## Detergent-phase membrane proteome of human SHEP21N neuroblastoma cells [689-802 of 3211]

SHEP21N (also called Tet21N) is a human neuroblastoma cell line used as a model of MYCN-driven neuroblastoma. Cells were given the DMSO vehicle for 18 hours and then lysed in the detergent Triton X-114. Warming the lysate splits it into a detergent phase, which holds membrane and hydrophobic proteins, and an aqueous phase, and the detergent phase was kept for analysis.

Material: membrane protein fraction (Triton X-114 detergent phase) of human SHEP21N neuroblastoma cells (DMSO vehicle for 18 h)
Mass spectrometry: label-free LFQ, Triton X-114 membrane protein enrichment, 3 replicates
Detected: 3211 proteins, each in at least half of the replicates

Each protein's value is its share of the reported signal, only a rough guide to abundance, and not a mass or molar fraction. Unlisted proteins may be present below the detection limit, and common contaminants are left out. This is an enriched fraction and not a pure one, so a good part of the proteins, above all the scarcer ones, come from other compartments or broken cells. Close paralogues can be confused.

{"Gene": "GLUD1/GLUD2", "Protein id": "P00367", "Protein name": "Glutamate dehydrogenase 1, mitochondrial", "Amount (ppm)": 210}
{"Gene": "NPEPPS", "Protein id": "P55786", "Protein name": "Puromycin-sensitive aminopeptidase", "Amount (ppm)": 210}
{"Gene": "COX6C", "Protein id": "P09669", "Protein name": "Cytochrome c oxidase subunit 6C", "Amount (ppm)": 210}
{"Gene": "RPL9", "Protein id": "P32969", "Protein name": "Large ribosomal subunit protein uL6", "Amount (ppm)": 210}
{"Gene": "RPL3", "Protein id": "P39023", "Protein name": "Large ribosomal subunit protein uL3", "Amount (ppm)": 210}
{"Gene": "DCUN1D5", "Protein id": "Q9BTE7", "Protein name": "DCN1-like protein 5", "Amount (ppm)": 210}
{"Gene": "MAN1A1", "Protein id": "P33908", "Protein name": "Mannosyl-oligosaccharide 1,2-alpha-mannosidase IA", "Amount (ppm)": 210}
{"Gene": "NDUFB3", "Protein id": "O43676", "Protein name": "NADH dehydrogenase [ubiquinone] 1 beta subcomplex subunit 3", "Amount (ppm)": 210}
{"Gene": "CYC1", "Protein id": "P08574", "Protein name": "Cytochrome c1, heme protein, mitochondrial", "Amount (ppm)": 210}
{"Gene": "SPTLC2", "Protein id": "O15270", "Protein name": "Serine palmitoyltransferase 2", "Amount (ppm)": 210}
{"Gene": "FPGS", "Protein id": "Q05932", "Protein name": "Folylpolyglutamate synthase, mitochondrial", "Amount (ppm)": 210}
{"Gene": "CRTAP", "Protein id": "O75718", "Protein name": "Cartilage-associated protein", "Amount (ppm)": 210}
{"Gene": "RHOBTB3", "Protein id": "O94955", "Protein name": "Rho-related BTB domain-containing protein 3", "Amount (ppm)": 210}
{"Gene": "PIGK", "Protein id": "Q92643", "Protein name": "GPI-anchor transamidase", "Amount (ppm)": 210}
{"Gene": "MGAT1", "Protein id": "P26572", "Protein name": "Alpha-1,3-mannosyl-glycoprotein 2-beta-N-acetylglucosaminyltransferase", "Amount (ppm)": 210}
{"Gene": "RPL27", "Protein id": "P61353", "Protein name": "Large ribosomal subunit protein eL27", "Amount (ppm)": 210}
{"Gene": "DNAJA2", "Protein id": "O60884", "Protein name": "DnaJ homolog subfamily A member 2", "Amount (ppm)": 210}
{"Gene": "ACTR2", "Protein id": "P61160", "Protein name": "Actin-related protein 2", "Amount (ppm)": 210}
{"Gene": "ESYT2", "Protein id": "A0FGR8", "Protein name": "Extended synaptotagmin-2", "Amount (ppm)": 210}
{"Gene": "CANT1", "Protein id": "Q8WVQ1", "Protein name": "Soluble calcium-activated nucleotidase 1", "Amount (ppm)": 210}
{"Gene": "CYP4F11", "Protein id": "Q9HBI6", "Protein name": "Cytochrome P450 4F11", "Amount (ppm)": 210}
{"Gene": "ANO6", "Protein id": "Q4KMQ2", "Protein name": "Anoctamin-6", "Amount (ppm)": 210}
{"Gene": "ARFGAP1", "Protein id": "Q8N6T3", "Protein name": "ADP-ribosylation factor GTPase-activating protein 1", "Amount (ppm)": 210}
{"Gene": "YTHDF2", "Protein id": "Q9Y5A9", "Protein name": "YTH domain-containing family protein 2", "Amount (ppm)": 210}
{"Gene": "RPAP1", "Protein id": "Q9BWH6", "Protein name": "RNA polymerase II-associated protein 1", "Amount (ppm)": 200}
{"Gene": "PLAA", "Protein id": "Q9Y263", "Protein name": "Phospholipase A-2-activating protein", "Amount (ppm)": 200}
{"Gene": "NME2/NME1", "Protein id": "P22392", "Protein name": "Nucleoside diphosphate kinase B", "Amount (ppm)": 200}
{"Gene": "HDHD5", "Protein id": "Q9BXW7", "Protein name": "Haloacid dehalogenase-like hydrolase domain-containing 5", "Amount (ppm)": 200}
{"Gene": "TIMMDC1", "Protein id": "Q9NPL8", "Protein name": "Complex I assembly factor TIMMDC1, mitochondrial", "Amount (ppm)": 200}
{"Gene": "PRORP", "Protein id": "O15091", "Protein name": "Mitochondrial ribonuclease P catalytic subunit", "Amount (ppm)": 200}
{"Gene": "PPP2R5C", "Protein id": "Q13362", "Protein name": "Serine/threonine-protein phosphatase 2A 56 kDa regulatory subunit gamma isoform", "Amount (ppm)": 200}
{"Gene": "NCDN", "Protein id": "Q9UBB6", "Protein name": "Neurochondrin", "Amount (ppm)": 200}
{"Gene": "RAB23", "Protein id": "Q9ULC3", "Protein name": "Ras-related protein Rab-23", "Amount (ppm)": 200}
{"Gene": "STX8", "Protein id": "Q9UNK0", "Protein name": "Syntaxin-8", "Amount (ppm)": 200}
{"Gene": "TOMM34", "Protein id": "Q15785", "Protein name": "Mitochondrial import receptor subunit TOM34", "Amount (ppm)": 200}
{"Gene": "NUP160", "Protein id": "Q12769", "Protein name": "Nuclear pore complex protein Nup160", "Amount (ppm)": 200}
{"Gene": "COG4", "Protein id": "Q9H9E3", "Protein name": "Conserved oligomeric Golgi complex subunit 4", "Amount (ppm)": 200}
{"Gene": "CERS6", "Protein id": "Q6ZMG9", "Protein name": "Ceramide synthase 6", "Amount (ppm)": 200}
{"Gene": "TRIP12", "Protein id": "Q14669", "Protein name": "E3 ubiquitin-protein ligase TRIP12", "Amount (ppm)": 200}
{"Gene": "NDUFAF4", "Protein id": "Q9P032", "Protein name": "NADH dehydrogenase [ubiquinone] 1 alpha subcomplex assembly factor 4", "Amount (ppm)": 200}
{"Gene": "CAD", "Protein id": "P27708", "Protein name": "Multifunctional protein CAD", "Amount (ppm)": 200}
{"Gene": "EIF3M", "Protein id": "Q7L2H7", "Protein name": "Eukaryotic translation initiation factor 3 subunit M", "Amount (ppm)": 200}
{"Gene": "HEATR5A", "Protein id": "Q86XA9", "Protein name": "HEAT repeat-containing protein 5A", "Amount (ppm)": 200}
{"Gene": "EMC10", "Protein id": "Q5UCC4", "Protein name": "ER membrane protein complex subunit 10", "Amount (ppm)": 200}
{"Gene": "HNRNPM", "Protein id": "P52272", "Protein name": "Heterogeneous nuclear ribonucleoprotein M", "Amount (ppm)": 200}
{"Gene": "LYN", "Protein id": "P07948", "Protein name": "Tyrosine-protein kinase Lyn", "Amount (ppm)": 200}
{"Gene": "LARS2", "Protein id": "Q15031", "Protein name": "Leucine--tRNA ligase, mitochondrial", "Amount (ppm)": 200}
{"Gene": "SELENOS", "Protein id": "Q9BQE4", "Protein name": "Selenoprotein S", "Amount (ppm)": 200}
{"Gene": "DMAC1", "Protein id": "Q96GE9", "Protein name": "Distal membrane-arm assembly complex protein 1", "Amount (ppm)": 200}
{"Gene": "ABCB10", "Protein id": "Q9NRK6", "Protein name": "ATP-binding cassette sub-family B member 10, mitochondrial", "Amount (ppm)": 200}
{"Gene": "PRMT1", "Protein id": "Q99873", "Protein name": "Protein arginine N-methyltransferase 1", "Amount (ppm)": 200}
{"Gene": "DDX3X", "Protein id": "O00571", "Protein name": "ATP-dependent RNA helicase DDX3X", "Amount (ppm)": 200}
{"Gene": "ALDH3A2", "Protein id": "P51648", "Protein name": "Aldehyde dehydrogenase family 3 member A2", "Amount (ppm)": 200}
{"Gene": "RPS11", "Protein id": "P62280", "Protein name": "Small ribosomal subunit protein uS17", "Amount (ppm)": 200}
{"Gene": "NOC2L", "Protein id": "Q9Y3T9", "Protein name": "Nucleolar complex protein 2 homolog", "Amount (ppm)": 200}
{"Gene": "SSR1", "Protein id": "P43307", "Protein name": "Translocon-associated protein subunit alpha", "Amount (ppm)": 200}
{"Gene": "ITPA", "Protein id": "Q9BY32", "Protein name": "Inosine triphosphate pyrophosphatase", "Amount (ppm)": 200}
{"Gene": "HEATR5B", "Protein id": "Q9P2D3", "Protein name": "HEAT repeat-containing protein 5B", "Amount (ppm)": 200}
{"Gene": "LCLAT1", "Protein id": "Q6UWP7", "Protein name": "Lysocardiolipin acyltransferase 1", "Amount (ppm)": 200}
{"Gene": "ACADM", "Protein id": "P11310", "Protein name": "Medium-chain specific acyl-CoA dehydrogenase, mitochondrial", "Amount (ppm)": 200}
{"Gene": "ETFDH", "Protein id": "Q16134", "Protein name": "Electron transfer flavoprotein-ubiquinone oxidoreductase, mitochondrial", "Amount (ppm)": 200}
{"Gene": "EXOC7", "Protein id": "Q9UPT5", "Protein name": "Exocyst complex component 7", "Amount (ppm)": 200}
{"Gene": "NOLC1", "Protein id": "Q14978", "Protein name": "Nucleolar and coiled-body phosphoprotein 1", "Amount (ppm)": 200}
{"Gene": "RPL8", "Protein id": "P62917", "Protein name": "Large ribosomal subunit protein uL2", "Amount (ppm)": 200}
{"Gene": "C1GALT1C1", "Protein id": "Q96EU7", "Protein name": "C1GALT1-specific chaperone 1", "Amount (ppm)": 200}
{"Gene": "RPS13", "Protein id": "P62277", "Protein name": "Small ribosomal subunit protein uS15", "Amount (ppm)": 200}
{"Gene": "LPCAT1", "Protein id": "Q8NF37", "Protein name": "Lysophosphatidylcholine acyltransferase 1", "Amount (ppm)": 200}
{"Gene": "NPTN", "Protein id": "Q9Y639", "Protein name": "Neuroplastin", "Amount (ppm)": 190}
{"Gene": "RPL23", "Protein id": "P62829", "Protein name": "Large ribosomal subunit protein uL14", "Amount (ppm)": 190}
{"Gene": "UFSP2", "Protein id": "Q9NUQ7", "Protein name": "Ufm1-specific protease 2", "Amount (ppm)": 190}
{"Gene": "BNIP1", "Protein id": "Q12981", "Protein name": "Vesicle transport protein SEC20", "Amount (ppm)": 190}
{"Gene": "RINT1", "Protein id": "Q6NUQ1", "Protein name": "RAD50-interacting protein 1", "Amount (ppm)": 190}
{"Gene": "EIF2B5", "Protein id": "Q13144", "Protein name": "Translation initiation factor eIF2B subunit epsilon", "Amount (ppm)": 190}
{"Gene": "EXOC4", "Protein id": "Q96A65", "Protein name": "Exocyst complex component 4", "Amount (ppm)": 190}
{"Gene": "PGAM5", "Protein id": "Q96HS1", "Protein name": "Serine/threonine-protein phosphatase PGAM5, mitochondrial", "Amount (ppm)": 190}
{"Gene": "RPL13", "Protein id": "P26373", "Protein name": "Large ribosomal subunit protein eL13", "Amount (ppm)": 190}
{"Gene": "COG1", "Protein id": "Q8WTW3", "Protein name": "Conserved oligomeric Golgi complex subunit 1", "Amount (ppm)": 190}
{"Gene": "CCZ1B/CCZ1", "Protein id": "P86790", "Protein name": "Vacuolar fusion protein CCZ1 homolog B", "Amount (ppm)": 190}
{"Gene": "UBQLN1", "Protein id": "Q9UMX0", "Protein name": "Ubiquilin-1", "Amount (ppm)": 190}
{"Gene": "GPAA1", "Protein id": "O43292", "Protein name": "GPI-anchor transamidase component GPAA1", "Amount (ppm)": 190}
{"Gene": "MCM3", "Protein id": "P25205", "Protein name": "DNA replication licensing factor MCM3", "Amount (ppm)": 190}
{"Gene": "MBLAC2", "Protein id": "Q68D91", "Protein name": "Acyl-coenzyme A thioesterase MBLAC2", "Amount (ppm)": 190}
{"Gene": "COQ9", "Protein id": "O75208", "Protein name": "Ubiquinone biosynthesis protein COQ9, mitochondrial", "Amount (ppm)": 190}
{"Gene": "NCAPG", "Protein id": "Q9BPX3", "Protein name": "Condensin complex subunit 3", "Amount (ppm)": 190}
{"Gene": "CADM4", "Protein id": "Q8NFZ8", "Protein name": "Cell adhesion molecule 4", "Amount (ppm)": 190}
{"Gene": "GARS1", "Protein id": "P41250", "Protein name": "Glycine--tRNA ligase", "Amount (ppm)": 190}
{"Gene": "NUP35", "Protein id": "Q8NFH5", "Protein name": "Nucleoporin NUP35", "Amount (ppm)": 190}
{"Gene": "RPL10A", "Protein id": "P62906", "Protein name": "Large ribosomal subunit protein uL1", "Amount (ppm)": 190}
{"Gene": "UBAP2L", "Protein id": "Q14157", "Protein name": "Ubiquitin-associated protein 2-like", "Amount (ppm)": 190}
{"Gene": "COG2", "Protein id": "Q14746", "Protein name": "Conserved oligomeric Golgi complex subunit 2", "Amount (ppm)": 190}
{"Gene": "NAPA", "Protein id": "P54920", "Protein name": "Alpha-soluble NSF attachment protein", "Amount (ppm)": 190}
{"Gene": "NCBP1", "Protein id": "Q09161", "Protein name": "Nuclear cap-binding protein subunit 1", "Amount (ppm)": 190}
{"Gene": "ATP6V1A", "Protein id": "P38606", "Protein name": "V-type proton ATPase catalytic subunit A", "Amount (ppm)": 190}
{"Gene": "BCAP29", "Protein id": "Q9UHQ4", "Protein name": "B-cell receptor-associated protein 29", "Amount (ppm)": 190}
{"Gene": "CDK5RAP3", "Protein id": "Q96JB5", "Protein name": "CDK5 regulatory subunit-associated protein 3", "Amount (ppm)": 190}
{"Gene": "MRPS30", "Protein id": "Q9NP92", "Protein name": "Large ribosomal subunit protein mL65", "Amount (ppm)": 190}
{"Gene": "UQCR10", "Protein id": "Q9UDW1", "Protein name": "Cytochrome b-c1 complex subunit 9", "Amount (ppm)": 190}
{"Gene": "FRYL", "Protein id": "O94915", "Protein name": "Protein furry homolog-like", "Amount (ppm)": 190}
{"Gene": "TMEM205", "Protein id": "Q6UW68", "Protein name": "Transmembrane protein 205", "Amount (ppm)": 190}
{"Gene": "ECI2", "Protein id": "O75521", "Protein name": "Enoyl-CoA delta isomerase 2", "Amount (ppm)": 190}
{"Gene": "APRT", "Protein id": "P07741", "Protein name": "Adenine phosphoribosyltransferase", "Amount (ppm)": 190}
{"Gene": "SRM", "Protein id": "P19623", "Protein name": "Spermidine synthase", "Amount (ppm)": 180}
{"Gene": "MET", "Protein id": "P08581", "Protein name": "Hepatocyte growth factor receptor", "Amount (ppm)": 180}
{"Gene": "SLC35A4", "Protein id": "L0R6Q1", "Protein name": "SLC35A4 upstream open reading frame protein", "Amount (ppm)": 180}
{"Gene": "DPY19L1", "Protein id": "Q2PZI1", "Protein name": "Protein C-mannosyl-transferase DPY19L1", "Amount (ppm)": 180}
{"Gene": "ATP2C1", "Protein id": "P98194", "Protein name": "Calcium-transporting ATPase type 2C member 1", "Amount (ppm)": 180}
{"Gene": "ORMDL3", "Protein id": "Q8N138", "Protein name": "ORM1-like protein 3", "Amount (ppm)": 180}
{"Gene": "DDX21", "Protein id": "Q9NR30", "Protein name": "Nucleolar RNA helicase 2", "Amount (ppm)": 180}
{"Gene": "FOCAD", "Protein id": "Q5VW36", "Protein name": "Focadhesin", "Amount (ppm)": 180}
{"Gene": "PIGU", "Protein id": "Q9H490", "Protein name": "GPI-anchor transamidase component PIGU", "Amount (ppm)": 180}
{"Gene": "PSMD13", "Protein id": "Q9UNM6", "Protein name": "26S proteasome non-ATPase regulatory subunit 13", "Amount (ppm)": 180}
{"Gene": "TFIP11", "Protein id": "Q9UBB9", "Protein name": "Tuftelin-interacting protein 11", "Amount (ppm)": 180}
{"Gene": "RAB3B", "Protein id": "P20337", "Protein name": "Ras-related protein Rab-3B", "Amount (ppm)": 180}
{"Gene": "ATP6V0D1", "Protein id": "P61421", "Protein name": "V-type proton ATPase subunit d 1", "Amount (ppm)": 180}